Title: TG 18:0_38:8

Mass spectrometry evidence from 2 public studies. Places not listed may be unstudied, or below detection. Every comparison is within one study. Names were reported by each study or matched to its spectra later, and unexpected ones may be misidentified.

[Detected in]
* liver (Mus musculus) [1 study]
* liver tumor (Mus musculus) [1 study]

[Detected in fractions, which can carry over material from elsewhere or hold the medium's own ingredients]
* SH-SY5Y cells, endolysosomes (Homo sapiens) [1 study]

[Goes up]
* high fat diet vs control diet, both PBS injected — liver of adult male C57BL/6N mice — 6.3× (n=4)